## Homo sapiens SLAIN motif-containing protein 2 (SLAIN2) (entries 1 to 201 of 605)

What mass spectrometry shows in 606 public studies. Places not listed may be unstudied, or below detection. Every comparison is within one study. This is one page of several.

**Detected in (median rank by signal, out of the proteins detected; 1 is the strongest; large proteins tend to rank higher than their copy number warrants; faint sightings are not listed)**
* platelets | rank 750 of 3300 (4 studies, 580 to 1100)
* melanoma | rank 1300 of 7300 (3 studies, 990 to 4700)
* MFM223 and MDA-MB-231 cells | rank 1300 of 6900 (1 study)
* blood platelets | rank 930 of 3200 (3 studies, 900 to 1400)
* LX-2 cells | rank 1400 of 7300 (2 studies, 1200 to 1600)
* vertebra | rank 1300 of 5700 (1 study)
* skull | rank 1300 of 5100 (1 study)
* kidney tubules | rank 1300 of 5000 (1 study)
* SCC13 cells | rank 1300 of 4400 (1 study)
* giant cell tumor of bone cells | rank 1700 of 7000 (1 study)
* SK-OV-3 cells | rank 1100 of 2800 (4 studies, 560 to 2300)
* foreskin fibroblasts | rank 1800 of 7200 (1 study)
* THP-1 macrophages (Homo sapiens with Vaccinia virus) | rank 1800 of 7200 (1 study)
* bone marrow mesenchymal stem cells | rank 1800 of 7100 (1 study)
* MD55A3 cells | rank 1900 of 7700 (1 study)
* BJ-5ta cells | rank 1700 of 6400 (1 study)
* osteosarcoma cells | rank 1900 of 7100 (1 study)
* bronchial epithelial cells | rank 1700 of 5500 (1 study)
* neural stem cells | rank 2100 of 8400 (2 studies, 1400 to 2800)
* aortic smooth muscle cells | rank 1600 of 5300 (1 study)
* tumor | rank 1800 of 6200 (1 study)
* myotubes | rank 1600 of 4800 (1 study)
* luminal progenitor cells | rank 1800 of 5800 (1 study)
* osteoblasts | rank 2000 of 7100 (1 study)
* mesangial cells | rank 2000 of 6800 (1 study)
* tumor interstitial fluid | rank 1100 of 2200 (1 study)
* HFFF-TERT fibroblasts (Homo sapiens with Human betaherpesvirus 5) | rank 2000 of 7000 (2 studies, 1700 to 2300)
* BeWo b30 cells | rank 1600 of 4000 (1 study)
* blastocyst | rank 1900 of 5800 (1 study)
* mesenchymal stem cells | rank 2100 of 6900 (2 studies, 1600 to 2600)
* LM2 cells | rank 2200 of 7400 (1 study)
* AC16 cells | rank 2000 of 6500 (2 studies, 1900 to 2100)
* A2780 cells | rank 2000 of 6100 (4 studies, 1300 to 2600)
* skin fibroblasts | rank 1700 of 4400 (7 studies, 1400 to 2700)
* OVCAR-8 cells | rank 2100 of 6600 (1 study)
* pancreatic cancer cell lines | rank 1600 of 3500 (1 study)
* SUM159PT cells | rank 2100 of 5600 (5 studies, 1200 to 3100)
* prostate cancer cells | rank 2100 of 5800 (2 studies, 1100 to 3100)
* medulloblastoma tumor | rank 2500 of 8300 (1 study)
* glioma stem cells | rank 2600 of 8500 (2 studies, 1300 to 3900)
* peripheral blood mononuclear cells | rank 2200 of 5900 (5 studies, 1600 to 4000)
* GAMG cells | rank 2400 of 7400 (1 study)
* EGI-1 cells | rank 2200 of 5800 (1 study)
* HFFF-TERT fibroblasts (Homo sapiens with Vaccinia virus) | rank 2400 of 6900 (2 studies, 2200 to 2600)
* NCI-H1975 cells | rank 2500 of 7900 (1 study)
* AMO-1 cells | rank 1800 of 3900 (2 studies, 1300 to 2300)
* left ventricle myocardium | rank 1500 of 2800 (1 study)
* glioblastoma cells | rank 2400 of 7200 (3 studies, 2100 to 3900)
* NCI-H2030 cells | rank 2300 of 6200 (1 study)
* AC16 cells (Homo sapiens with Severe acute respiratory syndrome coronavirus 2) | rank 1900 of 4400 (1 study)
* fibroblasts (Homo sapiens with human cytomegalovirus) | rank 2300 of 6600 (1 study)
* SK-MEL-2 cells | rank 2300 of 6600 (1 study)
* U2OS cells | rank 2300 of 6500 (14 studies, middle half 1900 to 2800)
* HFFF-TERT fibroblasts | rank 2400 of 6900 (2 studies, 2200 to 2600)
* THP-1 macrophages | rank 2200 of 5500 (4 studies, 1500 to 3300)
* HaCaT cells (Homo sapiens with Human alphaherpesvirus 1) | rank 2200 of 5800 (1 study)
* NCI-H929 cells | rank 2700 of 8500 (1 study)
* THP-1 cells | rank 2300 of 6000 (8 studies, middle half 2100 to 3200)
* colon goblet cells | rank 2400 of 6800 (1 study)
* HBEC3-KT cells | rank 2000 of 4600 (1 study)
* hTERT RPE-1 cells | rank 2500 of 7100 (3 studies, 800 to 2800)
* HFFF2 cells (Homo sapiens with Human betaherpesvirus 5) | rank 2500 of 6800 (1 study)
* LS180 cells | rank 3100 of 11000 (1 study)
* HEL cells | rank 2200 of 5500 (1 study)
* NB1 cells | rank 2700 of 8300 (2 studies, 2200 to 3300)
* fibroblasts (Homo sapiens with Human betaherpesvirus 5) | rank 2500 of 6900 (1 study)
* lung adenocarcinoma cells | rank 2600 of 7100 (2 studies, 2100 to 3100)
* SNU-387 cells | rank 2400 of 6300 (2 studies, 1900 to 2900)
* MRC-5 cells (Homo sapiens with Simian adenovirus Y25 with Severe acute respiratory syndrome coronavirus 2) | rank 2300 of 5900 (1 study)
* colon | rank 2100 of 4800 (3 studies, 1300 to 4000)
* H1299 cells | rank 2600 of 7300 (3 studies, 1700 to 2700)
* iPSC-derived dopaminergic neurons | rank 2900 of 8800 (1 study)
* SK-MEL-147 cells | rank 2700 of 8000 (1 study)
* TIG-3 cells | rank 2500 of 6700 (1 study)
* induced neurons | rank 2700 of 7600 (3 studies, 2600 to 2800)
* intestine | rank 1400 of 2200 (1 study)
* CD34+ hematopoietic stem/progenitor cells | rank 2600 of 7000 (1 study)
* SNU-C5 cells (Homo sapiens with Escherichia coli) | rank 3000 of 9100 (1 study)
* SK-N-SH cells (Homo sapiens with Severe acute respiratory syndrome coronavirus 2) | rank 2100 of 4600 (1 study)
* mammary xenograft tumor (Homo sapiens with Mus musculus) | rank 2800 of 8100 (1 study)
* SNU-C5 cells | rank 2800 of 8000 (1 study)
* A375 cells | rank 2500 of 6200 (9 studies, middle half 2300 to 3200)
* T24 cells | rank 2400 of 5700 (3 studies, 870 to 3500)
* IMR-90 cells | rank 2700 of 7500 (1 study)
* SKOV3-IP1 cells | rank 2500 of 6300 (1 study)
* SK-BR-3 cells | rank 2400 of 5700 (2 studies, 2200 to 2600)
* melanoma tumor | rank 1700 of 2700 (1 study)
* bronchial epithelial cells (Homo sapiens with Severe acute respiratory syndrome-related coronavirus) | rank 2400 of 5400 (1 study)
* iPSC-derived astrocytes | rank 2700 of 6900 (2 studies, 2200 to 3100)
* colon organoids | rank 2800 of 7500 (1 study)
* bone marrow plasma cells | rank 2500 of 5900 (1 study)
* RC-K8 cells | rank 2800 of 7800 (1 study)
* HFFF2 cells | rank 2600 of 6700 (1 study)
* ES-2 cells | rank 2200 of 4800 (1 study)
* HFFF-TERT fibroblasts (Homo sapiens with human cytomegalovirus) | rank 2800 of 7300 (1 study)
* ovarian clear cell carcinoma cells | rank 2500 of 6100 (1 study)
* CD4+ T cells | rank 2900 of 7700 (2 studies, 2800 to 3000)
* SaOS-2 cells | rank 2400 of 5400 (2 studies, 2200 to 2600)
* MDA-MB-231 cells | rank 2500 of 5700 (21 studies, middle half 2200 to 2700)
* colon cancer cells | rank 2600 of 6100 (1 study)
* kidney tubular epithelial cells | rank 3100 of 9200 (1 study)
* A-498 cells | rank 2800 of 7400 (1 study)
* fibroblasts | rank 2700 of 6800 (5 studies, 2100 to 3800)
* SK-N-BE(2) cells (Homo sapiens with Human alphaherpesvirus 3) | rank 2500 of 5600 (1 study)
* synovial fibroblasts | rank 2100 of 4100 (2 studies, 980 to 3200)
* Ewing sarcoma cells | rank 2800 of 7300 (1 study)
* trophectoderm stem cells | rank 1800 of 3000 (1 study)
* CD3+ T cells | rank 1800 of 3100 (1 study)
* U-87 MG cells | rank 2400 of 5200 (4 studies, 1600 to 4300)
* liver endothelial cells | rank 3000 of 8400 (1 study)
* skin-derived mast cells | rank 2100 of 4100 (1 study)
* cerebral organoids | rank 2800 of 6800 (4 studies, 1300 to 3900)
* bronchial epithelial cells (Homo sapiens with Severe acute respiratory syndrome coronavirus 2) | rank 2500 of 5400 (1 study)
* brain microvascular endothelial cells | rank 2700 of 6500 (2 studies, 2000 to 3400)
* blood outgrowth endothelial cells | rank 3100 of 8300 (1 study)
* iPSC-derived neural cells | rank 3100 of 8300 (1 study)
* TT cells | rank 3000 of 8100 (1 study)
* MRC-5 cells | rank 2300 of 4700 (2 studies, 2200 to 2500)
* 1321N1 cells | rank 3500 of 11000 (1 study)
* MOLM-13 cells | rank 2800 of 6600 (2 studies, 2100 to 3400)
* LP-1 cells | rank 3100 of 8100 (1 study)
* SK-N-BE(2) cells | rank 2800 of 6600 (2 studies, 2400 to 3100)
* HFF-1 cells | rank 2300 of 4700 (4 studies, 2000 to 2700)
* LNCaP AI cells | rank 2800 of 6700 (1 study)
* myoblasts (Homo sapiens with Zika virus) | rank 2000 of 3300 (1 study)
* DU145 cells | rank 2700 of 6200 (2 studies, 2100 to 3300)
* fibroblasts (Homo sapiens with Murine respirovirus) | rank 2900 of 7300 (1 study)
* cartilage chondrocytes | rank 1900 of 3100 (1 study)
* myoblasts | rank 2000 of 3400 (1 study)
* OPM-2 cells | rank 3100 of 8100 (1 study)
* MDA-MB-231-LM2 cells | rank 2600 of 5600 (1 study)
* hematopoietic stem cells | rank 2000 of 3500 (1 study)
* iPSC-derived astrocytes (Homo sapiens with JC polyomavirus) | rank 3000 of 7600 (1 study)
* pheochromocytoma cells | rank 2100 of 3600 (1 study)
* esophagus | rank 2400 of 4700 (2 studies, 2100 to 2700)
* 22Rv1 cells | rank 2600 of 5600 (6 studies, 630 to 4000)
* A549-hACE2 cells (Homo sapiens with Severe acute respiratory syndrome coronavirus 2) | rank 2900 of 6700 (1 study)
* A549-hACE2 cells | rank 2900 of 6700 (1 study)
* Jurkat cells | rank 3000 of 7100 (10 studies, middle half 2800 to 3300)
* cholangiocytes | rank 3100 of 7500 (1 study)
* RKO cells | rank 3000 of 7000 (5 studies, 2400 to 3500)
* brain endothelial cells | rank 3300 of 8500 (1 study)
* colorectal adenoma | rank 2600 of 5200 (2 studies, 2300 to 2900)
* NCI-H23 cells | rank 2800 of 6100 (2 studies, 2300 to 3300)
* sperm | rank 2500 of 5000 (1 study)
* ABC-1 cells | rank 2100 of 3300 (1 study)
* monocytes | rank 2100 of 3400 (2 studies, 1900 to 2400)
* HMC3 cells | rank 3200 of 8100 (2 studies, 3000 to 3500)
* BLM cells | rank 3200 of 7700 (1 study)
* kidney endothelial cells | rank 3300 of 8500 (1 study)
* urothelial cells (Homo sapiens with BK polyomavirus) | rank 3100 of 7500 (1 study)
* urothelial cells | rank 3100 of 7500 (1 study)
* U937 cells | rank 2900 of 6400 (3 studies, 2400 to 3200)
* NIH:OVCAR-3 cells | rank 2500 of 4900 (1 study)
* lentoid bodies | rank 3400 of 8700 (1 study)
* GP2d cells | rank 2900 of 6200 (1 study)
* ERα-CALUX cells | rank 2500 of 4700 (1 study)
* granulosa cells | rank 2600 of 5200 (2 studies, 2200 to 3100)
* HFF-1 cells (Homo sapiens with Human betaherpesvirus 5) | rank 2600 of 5100 (1 study)
* germinal vesicle oocytes | rank 2800 of 6000 (1 study)
* VL-17A cells | rank 2900 of 6100 (1 study)
* HaCaT cells | rank 3400 of 8400 (3 studies, 2300 to 3900)
* iPSC-derived retinal pigment epithelium | rank 3200 of 7600 (1 study)
* RD cells | rank 3200 of 7700 (2 studies, 3000 to 3400)
* MCF10A cells | rank 3100 of 7200 (5 studies, 2500 to 4000)
* JJN-3 cells | rank 3400 of 8400 (1 study)
* dental pulp stem cells | rank 2400 of 4400 (1 study)
* spleen | rank 2100 of 3200 (1 study)
* umbilical vein endothelial cells | rank 3000 of 6500 (1 study)
* NCI-H292 cells | rank 2900 of 6000 (1 study)
* kidney tubulointerstitium | rank 3100 of 6800 (1 study)
* HPAC cells | rank 2900 of 6100 (1 study)
* HUVEC | rank 3400 of 8500 (3 studies, 3400 to 3500)
* Hs 578T cells | rank 2800 of 5500 (1 study)
* MM.1S cells | rank 3100 of 6900 (4 studies, 1900 to 3500)
* gingival fibroblasts (Homo sapiens with Human alphaherpesvirus 1) | rank 2700 of 5200 (1 study)
* K562 cells | rank 3100 of 6900 (17 studies, middle half 2600 to 3900)
* HPNE cells | rank 2600 of 4900 (1 study)
* cortical organoids | rank 2800 of 5500 (2 studies, 2400 to 3100)
* lung endothelial cells | rank 3500 of 8500 (1 study)
* aortic endothelial cells | rank 3500 of 8600 (1 study)
* microglia | rank 3200 of 7200 (1 study)
* HL-60 cells | rank 2800 of 5600 (2 studies, 2400 to 3300)
* cardiac endothelial cells | rank 3500 of 8400 (1 study)
* EA.hy926 cells | rank 3400 of 7900 (2 studies, 3000 to 3700)
* metastatic pancreatic ductal adenocarcinoma tumor | rank 3200 of 7000 (1 study)
* retinal pigment epithelium | rank 3200 of 7100 (1 study)
* jejunal enteroids | rank 3100 of 6700 (1 study)
* pluripotent stem cell-derived neurons | rank 2400 of 4100 (1 study)
* MOLT-4 cells | rank 2800 of 5600 (2 studies, 1900 to 3800)
* KBM-7 cells | rank 3300 of 7500 (1 study)
* HFF-1 cells (Homo sapiens with Monkeypox virus) | rank 2100 of 3000 (1 study)
* T47D cells | rank 3000 of 6200 (2 studies, 2300 to 3800)
* tumor pericytes | rank 2900 of 5600 (1 study)
* Flp-In T-REx 293 cells | rank 3500 of 8300 (1 study)
* NCI-H1568 cells | rank 3200 of 7200 (1 study)
* SH-SY5Y cells | rank 3300 of 7500 (10 studies, middle half 2700 to 4000)
* medulloblastoma | rank 3400 of 7700 (2 studies, 2500 to 4300)
* HAP1 cells | rank 3300 of 7100 (10 studies, middle half 2800 to 4300)
* A549 cells (Homo sapiens with Simian adenovirus Y25 with Severe acute respiratory syndrome coronavirus 2) | rank 3100 of 6400 (1 study)
* ovarian tumor | rank 3500 of 8100 (2 studies, 3100 to 3900)